Title: PA2660 (Patatin-like phospholipase family protein), Pseudomonas aeruginosa

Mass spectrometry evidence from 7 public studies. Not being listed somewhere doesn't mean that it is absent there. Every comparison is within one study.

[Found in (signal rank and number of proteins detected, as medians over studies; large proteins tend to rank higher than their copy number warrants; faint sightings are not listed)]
• cultured cells	#1400 of 3500 (4 studies, 1200 to 2600)
• cultured cells (Pseudomonas aeruginosa with Pseudomonas phage phiKZ)	#1500 of 3000 (2 studies, 1200 to 1700)
• cultured cells (Pseudomonas aeruginosa with Pseudomonas phage WCHPA-P1)	#1700 of 3400 (1 study)

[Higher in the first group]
• carbenicillin (4 h) vs untreated 4 h control — Pseudomonas aeruginosa clinical isolate LESB58 grown in cation-adjusted Mueller-Hinton broth — 1.5-fold (n=4)

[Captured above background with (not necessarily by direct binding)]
• 50 µM D3 probe enrichment vs DMSO — streptavidin enrichments of D3 probe-labelled proteins from Pseudomonas aeruginosa PAO1 cells — 2.7-fold (n=4)
• 100 µM D3 probe enrichment vs DMSO — streptavidin enrichments of D3 probe-labelled proteins from Pseudomonas aeruginosa PAO1 cells — 2.9-fold (n=4)
• 10 µM D3 probe enrichment vs DMSO — streptavidin enrichments of D3 probe-labelled proteins from Pseudomonas aeruginosa PAO1 cells — 2.4-fold (n=4)